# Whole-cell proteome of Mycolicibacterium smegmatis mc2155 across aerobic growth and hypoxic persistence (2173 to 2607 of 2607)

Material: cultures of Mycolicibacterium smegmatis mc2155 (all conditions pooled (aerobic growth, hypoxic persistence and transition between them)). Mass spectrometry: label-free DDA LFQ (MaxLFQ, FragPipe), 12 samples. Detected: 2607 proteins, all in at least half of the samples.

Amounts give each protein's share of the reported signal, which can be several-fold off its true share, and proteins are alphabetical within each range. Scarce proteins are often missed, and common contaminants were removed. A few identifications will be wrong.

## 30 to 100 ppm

| Gene name | Protein name |
| --- | --- |
| clpS | ATP-dependent Clp protease adapter protein ClpS |
| echA19 | Enoyl-CoA hydratase EchA19 |
| egtC | Gamma-glutamyl-hercynylcysteine sulfoxide hydrolase |
| folE | GTP cyclohydrolase 1 |
| lexA | LexA repressor |
| MSMEG_0049 | Pirin domain protein |
| MSMEG_0137 | Virulence factor mce family protein |
| MSMEG_0301 | Oxidoreductase, FAD-binding |
| MSMEG_0334 | Biotin carboxylase |
| MSMEG_0363 | TetR-family protein regulatory protein |
| MSMEG_0446 | Putrescine importer |
| MSMEG_0535 | GntR-family protein transcriptional regulator |
| MSMEG_0607 | S-adenosyl-L-methionine-dependent methyltransferase |
| MSMEG_0712 | Transcriptional regulator, TetR family protein |
| MSMEG_0991 | NAD-dependent epimerase/dehydratase |
| MSMEG_1269 | Ser/Thr protein phosphatase family protein |
| MSMEG_1565 | Transcriptional regulator, TetR family protein |
| MSMEG_1794 | Dehydrogenase |
| MSMEG_1945 | Ion channel membrane protein |
| MSMEG_2029 | 3-ketoacyl-ACP/CoA redutase |
| MSMEG_2465 | Adenine deaminase |
| MSMEG_2512 | Lactate 2-monooxygenase |
| MSMEG_2585 | DUF1707 domain-containing protein |
| MSMEG_2789 | Acetyltransferase, GNAT family protein |
| MSMEG_2793 | Sensor-type histidine kinase PrrB |
| MSMEG_2954 | LacI-family protein transcriptional regulator |
| MSMEG_2988 | Carbon-nitrogen hydrolase family protein |
| MSMEG_3113 | Carbohydrate kinase, fggy |
| MSMEG_3127 | Conserved protein, DUF59 |
| MSMEG_3358 | YaeQ protein |
| MSMEG_3397 | Acetylornithine deacetylase |
| MSMEG_3451 | Short-chain dehydrogenase/reductase |
| MSMEG_3560 | VOC domain-containing protein |
| MSMEG_3633 | Ferric cations import ATP-binding protein FbpC |
| MSMEG_4003 | DUF4380 domain-containing protein |
| MSMEG_4066 | Dipeptidyl aminopeptidase |
| MSMEG_4118 | Acyl-CoA dehydrogenase |
| MSMEG_4162 | Dihydrodipicolinate synthase family protein |
| MSMEG_4582 | VWA domain-containing protein |
| MSMEG_4832 | Acyl-CoA dehydrogenase |
| MSMEG_5100 | Pyruvate ferredoxin/flavodoxin oxidoreductase family protein |
| MSMEG_5363 | Clan AA aspartic protease |
| MSMEG_5396 | KDP operon transcriptional regulatory protein KdpE |
| MSMEG_5705 | Helicase_C_3 domain-containing protein |
| MSMEG_5719 | Oxidoreductase |
| MSMEG_5728 | Polysaccharide deacetylase family protein |
| MSMEG_5768 | HTH tetR-type domain-containing protein |
| MSMEG_5865 | Nuclear transport factor 2 family protein |
| MSMEG_5964 | Glycosyl transferase, group 1, putative |
| MSMEG_6017 | Aminotransferase |
| MSMEG_6107 | Limonene 1,2-monooxygenase |
| MSMEG_6125 | Transcriptional regulatory protein |
| MSMEG_6408 | Acyltransferase family protein |
| MSMEG_6475 | SnoaL-like domain-containing protein |
| MSMEG_6899 | DUF2029 domain-containing protein |
| MSMEG_6911 | ABC transporter, ATP-binding protein GluA |
| potA | Spermidine/putrescine import ATP-binding protein PotA |

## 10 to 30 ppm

| Gene name | Description |
| --- | --- |
| argR | Arginine repressor |
| cobG | Precorrin-3B synthase |
| cobU | Adenosylcobinamide kinase |
| ctpE | Calcium-transporting ATPase CtpE |
| derI1 | D-erythrulose-4-phosphate isomerase 1 |
| dinB | DNA polymerase IV |
| disA | DNA integrity scanning protein DisA |
| eccB1 | ESX-1 secretion system ATPase EccB1 |
| eccE1 | ESX-1 secretion system protein EccE1 |
| egtB | Hercynine oxygenase |
| espG1 | ESX-1 secretion-associated protein EspG1 |
| esxB | ESAT-6-like protein EsxB |
| fhaB | FHA domain-containing protein FhaB |
| gatC | Aspartyl/glutamyl-tRNA(Asn/Gln) amidotransferase subunit C |
| ggt | Glutathione hydrolase proenzyme |
| hutF | Formiminoglutamate deiminase |
| ipdE1 | Acyl-CoA dehydrogenase IpdE1 |
| irtA | Mycobactin import ATP-binding/permease protein IrtA |
| katA | Catalase KatA |
| ligD | DNA polymerase LigD, polymerase domain |
| mbtM | Medium/long-chain-fatty-acid--[acyl-carrier-protein] ligase MbtM |
| menC | o-succinylbenzoate synthase |
| mfpA | Pentapeptide repeat protein MfpA |
| mftF | Pre-mycofactocin glycosyltransferase |
| mraZ | Transcriptional regulator MraZ |
| MSMEG_0042 | TetR-family protein transcriptional regulator |
| MSMEG_0050 | Cell wall synthesis protein Wag31 |
| MSMEG_0069 | Translation initiation factor IF-2 protein |
| MSMEG_0104 | Transcriptional regulator, LysR family protein |
| MSMEG_0111 | Putative magnesium transport protein |
| MSMEG_0126 | Mandelate racemase/muconate lactonizing enzyme |
| MSMEG_0128 | Thioesterase superfamily protein |
| MSMEG_0136 | Virulence factor Mce family protein, putative |
| MSMEG_0143 | Probable conserved mce associated membrane protein |
| MSMEG_0192 | Transcriptional regulator, RpiR family protein |
| MSMEG_0209 | Ribonuclease inhibitor |
| MSMEG_0244 | Two component response transcriptional regulatory protein prra |
| MSMEG_0247 | Secreted peptidase |
| MSMEG_0260 | DNA-binding protein |
| MSMEG_0302 | Peptidase, S9A/B/C families |
| MSMEG_0340 | Enoyl-CoA hydratase/isomerase family protein |
| MSMEG_0367 | O-demethylpuromycin-O-methyltransferase |
| MSMEG_0435 | Allophanate hydrolase subunit 2 |
| MSMEG_0438 | Periplasmic binding protein |
| MSMEG_0502 | Glucosidase |
| MSMEG_0504 | Carbohydrate kinase |
| MSMEG_0515 | Probable sugar transporter sugar binding lipoprotein |
| MSMEG_0523 | DNA-binding protein |
| MSMEG_0529 | Serine/threonine-protein kinase PknK |
| MSMEG_0532 | Transcriptional regulator, TetR family protein |
| MSMEG_0547 | ISMsm5, transposase |
| MSMEG_0592 | Putative rhamnose catabolism operon transcriptional regulator |
| MSMEG_0632 | Oxidoreductase |
| MSMEG_0655 | Glucose 1-dehydrogenase, putative |
| MSMEG_0660 | Bacterial extracellular solute-binding protein |
| MSMEG_0708 | Transcriptional regulator, LysR family protein |
| MSMEG_0765 | Zinc finger, UBP-type |
| MSMEG_0771 | Putative oxidoreductase YqjQ |
| MSMEG_0815 | Transcriptional regulator, TetR family protein |
| MSMEG_0833 | DUF3263 domain-containing protein |
| MSMEG_0842 | ESAT-6-like protein |
| MSMEG_0866 | DNA or RNA helicase of superfamily protein II |
| MSMEG_0894 | Dihydrodipicolinate reductase |
| MSMEG_0925 | Methylase |
| MSMEG_0926 | DUF2505 domain-containing protein |
| MSMEG_0949 | HAD-superfamily protein subfamily protein IB hydrolase, TIGR01490 |
| MSMEG_0959 | Putative conserved transmembrane protein |
| MSMEG_0962 | TetR-family protein transcriptional regulator |
| MSMEG_1015 | Transcriptional regulator, TetR family protein |
| MSMEG_1021 | Glyoxalase/bleomycin resistance protein/dioxygenase |
| MSMEG_1068 | Regulatory protein |
| MSMEG_1131 | Tryptophan-rich sensory protein |
| MSMEG_1196 | SNF2 domain protein |
| MSMEG_1198 | Response regulator |
| MSMEG_1204 | 3-oxoacyl-[acyl-carrier-protein] synthase 2 |
| MSMEG_1227 | Transcriptional regulator, GntR family protein |
| MSMEG_1246 | DNA phosphorothioation-associated methyltransferase |
| MSMEG_1262 | DUF772 domain-containing protein |
| MSMEG_1282 | Hypothetical cytosolic protein |
| MSMEG_1288 | Nuclease |
| MSMEG_1293 | Xanthine/uracil permeases family protein |
| MSMEG_1311 | Oligopeptide transporter, OPT family protein |
| MSMEG_1332 | Exported protein |
| MSMEG_1356 | DinB family protein |
| MSMEG_1363 | Glucokinase |
| MSMEG_1374 | Ribose ABC transporter, periplasmic binding protein |
| MSMEG_1376 | Putative xylulose kinase |
| MSMEG_1380 | Transcriptional regulator |
| MSMEG_1390 | Enoyl-CoA hydratase |
| MSMEG_1391 | Transcriptional regulator, LysR family protein |
| MSMEG_1403 | Cutinase superfamily protein |
| MSMEG_1428 | Glucose-methanol-choline oxidoreductase |
| MSMEG_1480 | Putative S-adenosyl-L-methionine-dependent methyltransferase MSMEG_1480/MSMEI_1444 |
| MSMEG_1547 | Glycerol dehydratase large subunit |
| MSMEG_1576 | Alpha/beta hydrolase fold |
| MSMEG_1668 | Pyridoxamine 5'-phosphate oxidase family protein |
| MSMEG_1675 | Pyrimidine-nucleoside phosphorylase |
| MSMEG_1712 | ABC transporter periplasmic-binding protein YtfQ |
| MSMEG_1775 | Cytochrome P450 monooxygenase |
| MSMEG_1802 | ChaB protein |
| MSMEG_1854 | Valosin containing protein-1 |
| MSMEG_1868 | CdiI_2 domain-containing protein |
| MSMEG_1883 | Glycine betaine transporter OpuD |
| MSMEG_1888 | Putative S-adenosyl-L-methionine-dependent methyltransferase MSMEG_1888/MSMEI_1848 |
| MSMEG_1903 | Caib/baif family protein |
| MSMEG_1929 | Uncharacterized protein |
| MSMEG_1936 | ZnMc domain-containing protein |
| MSMEG_1944 | Membrane protein |
| MSMEG_1979 | Antibiotic biosynthesis monooxygenase |
| MSMEG_1986 | D-malate dehydrogenase (decarboxylating) |
| MSMEG_1995 | Transcriptional regulator MdcY family protein |
| MSMEG_2006 | 2,3-dihydroxybiphenyl 1,2-dioxygenase |
| MSMEG_2025 | Putative IclR family protein transcriptional regulator |
| MSMEG_2046 | GlcNAc-PI de-N-acetylase family protein |
| MSMEG_2067 | Methyltransferase type 12 |
| MSMEG_2087 | Transporter, small conductance mechanosensitive ion channel (MscS) family protein |
| MSMEG_2115 | Type VI secretion system protein TssA |
| MSMEG_2128 | Lysine N-acyltransferase MbtK |
| MSMEG_2133 | DUF190 domain-containing protein |
| MSMEG_2190 | Acyl-CoA dehydrogenase domain protein |
| MSMEG_2194 | MerR-family protein transcriptional regulator |
| MSMEG_2255 | Carboxyl transferase domain protein |
| MSMEG_2268 | Rieske domain-containing protein |
| MSMEG_2350 | Probable S-adenosylmethionine-dependent methyltransferase MSMEG_2350/MSMEI_2290 |
| MSMEG_2397 | Transcriptional regulatory protein, AsnC family protein |
| MSMEG_2456 | 5,10-methylenetetrahydromethanopterin reductase |
| MSMEG_2470 | Acyl-CoA thioesterase |
| MSMEG_2498 | DUF3830 family protein |
| MSMEG_2517 | Hydrolase, alpha/beta fold family protein, putative |
| MSMEG_2546 | Transcriptional Regulator, GntR family protein |
| MSMEG_2636 | Regulatory protein, LacI |
| MSMEG_2644 | Putative hydrolase |
| MSMEG_2645 | DUF3558 domain-containing protein |
| MSMEG_2725 | Glutamate transporter permease protein GluD |
| MSMEG_2754 | DUF3039 domain-containing protein |
| MSMEG_2756 | Restriction endonuclease |
| MSMEG_2778 | Ribonuclease D |
| MSMEG_2794 | Transcriptional regulator, GntR family protein |
| MSMEG_2800 | NADPH-dependent fmn reductase |
| MSMEG_2811 | Hydride transferase 1 |
| MSMEG_2868 | Transcriptional regulator, PadR family protein |
| MSMEG_2883 | Feruloyl-CoA synthetase |
| MSMEG_2895 | Short chain oxidoreductase |
| MSMEG_2910 | Transcriptional regulator, GntR family protein |
| MSMEG_2914 | L-idonate 5-dehydrogenase |
| MSMEG_2929 | Thioesterase family protein |
| MSMEG_2949 | Carbon-monoxide dehydrogenase |
| MSMEG_2982 | Putative periplasmic binding protein |
| MSMEG_2998 | MDMPI_N domain-containing protein |
| MSMEG_3013 | Putative transcriptional regulator family protein |
| MSMEG_3041 | Thiopurine S-methyltransferase (Tpmt) superfamily protein |
| MSMEG_3112 | Estradiol 17-beta-dehydrogenase 8 |
| MSMEG_3120 | Probable alpha-(1->6)-mannopyranosyltransferase MSMEG_3120/MSMEI_3041 |
| MSMEG_3156 | DoxX family protein |
| MSMEG_3193 | Transcriptional regulator, TetR family protein |
| MSMEG_3197 | Lipase |
| MSMEG_3249 | Branched-chain amino acid ABC transporter, permease protein |
| MSMEG_3269 | Putative sugar ABC transporter ATP-binding protein |
| MSMEG_3302 | Short-chain dehydrogenase/reductase SDR |
| MSMEG_3319 | Repressor protein |
| MSMEG_3328 | Secreted protein |
| MSMEG_3360 | Transcriptional regulator, putative |
| MSMEG_3379 | 2-deoxy-D-gluconate 3-dehydrogenase |
| MSMEG_3389 | Acetolactate synthase |
| MSMEG_3468 | AMP-binding enzyme |
| MSMEG_3476 | Peptidase, M48 family protein |
| MSMEG_3488 | Transcriptional regulator, AraC family protein |
| MSMEG_3506 | Putative amino acid decarboxylase, Pyridoxal-dependent protein |
| MSMEG_3521 | Molybdopterin oxidoreductase |
| MSMEG_3527 | Putative HTH-type transcriptional regulator |
| MSMEG_3604 | Sorbitol utilization protein SOU2 |
| MSMEG_3613 | zf-CGNR domain-containing protein |
| MSMEG_3615 | Zinc-binding alcohol dehydrogenase family protein |
| MSMEG_3651 | Membrane associated protein |
| MSMEG_3659 | TetR-family protein transcriptional regulator |
| MSMEG_3751 | Hemolysin A |
| MSMEG_3759 | Putative 3-methyladenine DNA glycosylase |
| MSMEG_3801 | CHAT domain-containing protein |
| MSMEG_3802 | Tetratricopeptide repeat family protein |
| MSMEG_3817 | DUF402 domain-containing protein |
| MSMEG_3876 | Phosphotransferase enzyme family protein, putative |
| MSMEG_3888 | Protein pafC |
| MSMEG_3903 | Low molecular weight antigen MTB12 |
| MSMEG_3929 | [NiFe] hydrogenase, delta subunit, putative |
| MSMEG_3953 | 3-oxoacyl-ACP synthase |
| MSMEG_3973 | N-methylhydantoinase |
| MSMEG_4024 | Transcriptional regulator, TetR family protein |
| MSMEG_4085 | Nitrilotriacetate monooxygenase component A |
| MSMEG_4116 | 3-hydroxybutyryl-CoA dehydrogenase |
| MSMEG_4196 | LppL protein |
| MSMEG_4212 | Transcriptional regulatory protein |
| MSMEG_4238 | N-acetyltransferase domain-containing protein |
| MSMEG_4248 | 1-acylglycerol-3-phosphate O-acyltransferase |
| MSMEG_4289 | Amidohydrolase |
| MSMEG_4332 | Glycerol-3-phosphate dehydrogenase |
| MSMEG_4347 | SAM-dependent methyltransferase |
| MSMEG_4366 | Non-specific serine/threonine protein kinase |
| MSMEG_4385 | ABC transporter oligopeptide binding protein |
| MSMEG_4471 | MarR-family protein transcriptional regulator |
| MSMEG_4487 | Ferric uptake regulation protein |
| MSMEG_4511 | Phenyloxazoline synthase MbtB |
| MSMEG_4544 | Methyltransferase small domain superfamily protein |
| MSMEG_4558 | Growth inhibitor PemK |
| MSMEG_4610 | IgiC, putative |
| MSMEG_4664 | Acetolactate synthase |
| MSMEG_4682 | Na+/H+ antiporter |
| MSMEG_4762 | ABC transporter binding protein |
| MSMEG_4849 | Carveol dehydrogenase |
| MSMEG_4902 | Metal-dependent hydrolase of the beta-lactamase superfamily protein III |
| MSMEG_4922 | ATP/GTP-binding protein |
| MSMEG_4962 | RemO protein |
| MSMEG_4989 | Histidine kinase |
| MSMEG_5001 | Pesticide degrading monooxygenase |
| MSMEG_5008 | ABC transporter, ATP-binding protein |
| MSMEG_5032 | Putative transcriptional regulator |
| MSMEG_5074 | Probable transcriptional regulatory protein |
| MSMEG_5090 | Secreted hydrolase |
| MSMEG_5091 | Lipoprotein |
| MSMEG_5102 | ABC transporter ATP-binding protein |
| MSMEG_5105 | DUF4440 domain-containing protein |
| MSMEG_5163 | ABC proline/glycine betaine family protein transporter, periplasmic ligand binding protein |
| MSMEG_5174 | HTH-type transcriptional regulator MSMEG_5174/MSMEI_5040 |
| MSMEG_5202 | Conserved membrane protein |
| MSMEG_5220 | Esterase/lipase/thioesterase |
| MSMEG_5238 | DUF4245 domain-containing protein |
| MSMEG_5264 | GPP34 family phosphoprotein |
| MSMEG_5284 | Patatin |
| MSMEG_5304 | Two-component sensor kinase |
| MSMEG_5316 | Glutamine ABC transporter, ATP-binding protein |
| MSMEG_5330 | SIS domain protein |
| MSMEG_5420 | Deferrochelatase |
| MSMEG_5447 | Polyprenol-phosphate-mannose--protein mannosyltransferase |
| MSMEG_5469 | Acetyltransferase, GNAT family protein |
| MSMEG_5470 | Molybdopterin molybdenumtransferase |
| MSMEG_5478 | Hydroxypyruvate isomerase, putative |
| MSMEG_5521 | Acetyl-CoA acetyltransferase |
| MSMEG_5523 | Peptidase |
| MSMEG_5554 | Antar domain protein |
| MSMEG_5571 | ABC transporter ATP-binding protein |
| MSMEG_5586 | Diacylglycerol kinase |
| MSMEG_5597 | Transcriptional regulator, TetR family protein |
| MSMEG_5611 | Spore protein |
| MSMEG_5629 | SGL domain-containing protein |
| MSMEG_5637 | Penicillin-binding protein 4 |
| MSMEG_5644 | Membrane protein |
| MSMEG_5645 | ABC transporter domain-containing protein |
| MSMEG_5667 | Phytoene dehydrogenase |
| MSMEG_5681 | Probable ferredoxin/ferredoxin--NADP reductase |
| MSMEG_5682 | Diiron oxygenase |
| MSMEG_5712 | LysR-family protein transcriptional regulator |
| MSMEG_5738 | UBP-type domain-containing protein |
| MSMEG_5785 | Probable exported protein |
| MSMEG_5843 | DUF1707 domain-containing protein |
| MSMEG_5846 | NikQ protein |
| MSMEG_5863 | Cytochrome P450 51 |
| MSMEG_5902 | ABC transporter permease |
| MSMEG_5931 | Short chain dehydrogenase |
| MSMEG_5968 | Polysaccharide biosynthesis protein |
| MSMEG_5969 | Glycosyltransferase family 1 protein |
| MSMEG_6014 | Putative acyl-CoA dehydrogenase |
| MSMEG_6040 | Secreted protein |
| MSMEG_6046 | Cation ABC transporter, ATP-binding protein, putative |
| MSMEG_6059 | DUF1490 family protein |
| MSMEG_6088 | Phosphoglycerate mutase |
| MSMEG_6126 | D-isomer specific 2-hydroxyacid dehydrogenase |
| MSMEG_6158 | YrdC-like domain-containing protein |
| MSMEG_6183 | Serine protease |
| MSMEG_6206 | Non-specific serine/threonine protein kinase |
| MSMEG_6217 | Integral membrane protein |
| MSMEG_6221 | Integral membrane protein |
| MSMEG_6267 | Thiocyanate hydrolase gamma subunit |
| MSMEG_6278 | Metallo-beta-lactamase superfamily protein, putative |
| MSMEG_6319 | Penicillin-binding protein, transpeptidase |
| MSMEG_6339 | Metallo-beta-lactamase family protein |
| MSMEG_6341 | 6-phosphogluconate dehydrogenase, NAD-binding |
| MSMEG_6421 | Transcriptional regulator |
| MSMEG_6445 | PHP domain protein |
| MSMEG_6450 | Secreted protein |
| MSMEG_6486 | Oxidoreductase, FAD/FMN-binding |
| MSMEG_6487 | 2-hydroxy-3-carboxy-6-oxo-7-methylocta-2, 4-dienoate decarboxylase |
| MSMEG_6506 | Nicotinamidase/pyrazinamidase |
| MSMEG_6509 | ABC-type drug export system, ATP-binding protein |
| MSMEG_6542 | B12 binding domain protein |
| MSMEG_6547 | Amidohydrolase 2 |
| MSMEG_6561 | Nonspecific lipid-transfer protein |
| MSMEG_6593 | ATP-binding protein |
| MSMEG_6604 | Transcriptional regulator, TetR family protein |
| MSMEG_6627 | Nitroreductase family protein |
| MSMEG_6644 | Malyl-CoA lyase |
| MSMEG_6661 | O-methyltransferase, putative |
| MSMEG_6662 | Short chain dehydrogenase |
| MSMEG_6673 | 6-aminohexanoate-cyclic-dimer hydrolase |
| MSMEG_6700 | Regulatory protein |
| MSMEG_6719 | Epoxide hydrolase |
| MSMEG_6729 | DNA-binding protein |
| MSMEG_6733 | Hydrolase, carbon-nitrogen family protein |
| MSMEG_6793 | MPAB_Lcp_cat domain-containing protein |
| MSMEG_6842 | 2,2-dialkylglycine decarboxylase |
| MSMEG_6862 | Putative transcription regulator |
| MSMEG_6871 | Isomerase |
| MSMEG_6903 | Transcriptional regulator, PadR family protein |
| MSMEG_6927 | MutT/nudix family protein |
| nadD | Probable nicotinate-nucleotide adenylyltransferase |
| poxB | Pyruvate dehydrogenase [ubiquinone] |
| pstB | Phosphate import ATP-binding protein PstB |
| pstS | Phosphate-binding protein PstS |
| pxpA | 5-oxoprolinase subunit A |
| pyrF | Orotidine 5'-phosphate decarboxylase |
| recC | RecBCD enzyme subunit RecC |
| recD | RecBCD enzyme subunit RecD |
| resD | DNA-binding response regulator ResD |
| rfbC | dTDP-4-dehydrorhamnose 3,5-epimerase |
| rlmN | Probable dual-specificity RNA methyltransferase RlmN |
| ruvA | Holliday junction branch migration complex subunit RuvA |
| selA | L-seryl-tRNA(Sec) selenium transferase |
| sepF | Cell division protein SepF |
| speB | Agmatinase |
| sthA | Soluble pyridine nucleotide transhydrogenase |
| tatA | Sec-independent protein translocase protein TatA |
| thyX | Flavin-dependent thymidylate synthase |
| xfp | Probable phosphoketolase |
| xseA | Exodeoxyribonuclease 7 large subunit |

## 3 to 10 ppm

| Symbol | Name |
| --- | --- |
| bluB | Cob(II)yrinic acid a,c-diamide reductase |
| dacB | Carboxypeptidase DacB |
| eccC3 | ESX-3 secretion system protein EccC3 |
| gabD2 | Putative succinate-semialdehyde dehydrogenase [NADP(+)] |
| mmpL | MmpL |
| MSMEG_0054 | ISMsm2, transposase |
| MSMEG_0101 | YceI domain-containing protein |
| MSMEG_0121 | Rhamnolipids biosynthesis 3-oxoacyl-[acyl-carrier-protein] reductase |
| MSMEG_0140 | Probable conserved mce associated membrane protein |
| MSMEG_0254 | Conserved secreted protein |
| MSMEG_0335 | Enoyl-CoA hydratase/isomerase |
| MSMEG_0365 | Alpha/beta hydrolase |
| MSMEG_0448 | Transcriptional regulator, MarR family protein |
| MSMEG_0452 | Inner membrane permease YgbN |
| MSMEG_0469 | Transcriptional regulatory protein PadR |
| MSMEG_0596 | Bacterial regulatory protein, GntR family protein |
| MSMEG_0698 | Isoniazid inductible protein IniC |
| MSMEG_0699 | Conserved hypothetical proline rich protein |
| MSMEG_0817 | LysR-family protein transcriptional regulator |
| MSMEG_0821 | Glutamyl-tRNA(Gln) amidotransferase subunit A |
| MSMEG_1005 | Methyltransferase type 11 |
| MSMEG_1067 | VOC domain-containing protein |
| MSMEG_1150 | DUF3298 domain-containing protein |
| MSMEG_1418 | RNA polymerase ECF-type sigma factor |
| MSMEG_1420 | Probable transcriptional regulatory protein |
| MSMEG_1741 | TetR-family protein transcriptional regulator |
| MSMEG_1806 | NTP_transf_3 domain-containing protein |
| MSMEG_2480 | Transcriptional regulator, GntR family protein, putative |
| MSMEG_3144 | Putative membrane protein |
| MSMEG_3312 | Hemerythrin HHE cation binding domain subfamily protein, putative |
| MSMEG_3313 | Xylose repressor, putative |
| MSMEG_3406 | Putative transcriptional regulator, TetR family protein |
| MSMEG_3472 | Uracil phosphoribosyltransferase |
| MSMEG_3517 | HAD-superfamily protein subfamily protein IB hydrolase |
| MSMEG_3644 | Transcriptional regulator, MerR family protein |
| MSMEG_3656 | ABC transporter, permease/ATP-binding protein |
| MSMEG_3687 | Medium chain acyl-CoA synthetase |
| MSMEG_3693 | Cytochrome P450 monooxygenase |
| MSMEG_3850 | Alkanesulfonate monooxygenase family protein |
| MSMEG_3882 | Glyoxalase family protein |
| MSMEG_3915 | NAD-dependent alcohol dehydrogenase |
| MSMEG_3918 | Sigma70_r4_2 domain-containing protein |
| MSMEG_4084 | Putative acyl-CoA dehydrogenase |
| MSMEG_4389 | Monooxygenase, NtaA/SnaA/SoxA family protein |
| MSMEG_4736 | PS_pyruv_trans domain-containing protein |
| MSMEG_4858 | Transcriptional regulator, TetR family protein |
| MSMEG_5040 | Transcriptional regulator, TetR family protein |
| MSMEG_5345 | Glycosyl hydrolases family protein 16 |
| MSMEG_5475 | Acetate operon repressor |
| MSMEG_5859 | Aldehyde dehydrogenase (NAD) family protein |
| MSMEG_6095 | D-amino acid deaminase |
| MSMEG_6314 | Haloalkane dehalogenase 1 |
| MSMEG_6479 | Putative transcriptional regulator |
| MSMEG_6790 | AP endonuclease, family protein 2 |
| MSMEG_6801 | Kinase, pfkB family protein |
| xerC | Tyrosine recombinase XerC |